Uncharacterized protein (ARHGAP21) in Gallus gallus

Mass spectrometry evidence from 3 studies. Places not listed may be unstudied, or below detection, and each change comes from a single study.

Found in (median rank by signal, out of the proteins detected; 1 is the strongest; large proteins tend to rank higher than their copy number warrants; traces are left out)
brain	rank 3200 of 6300 (1 study)

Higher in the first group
chondrogenic micromass cultures from chicken embryonic limb bud chondroprogenitor cells; day 15 vs day 1 of chondrogenic culture: 1.8x (n=3)
chondrogenic micromass cultures from chicken embryonic limb bud chondroprogenitor cells; day 6 vs day 1 of chondrogenic culture: 2.3x (n=3)

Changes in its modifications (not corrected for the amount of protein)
S1529 phosphorylation (F1NS04): chicken embryos (blastoderm); diapause (cold storage at 16 °C for about a week) vs fresh: 1.4x higher (n=3)
S1529 phosphorylation (F1NS04): chicken embryos (blastoderm); 4 h incubation at 37.8 °C vs diapause: 1.7x lower (n=3)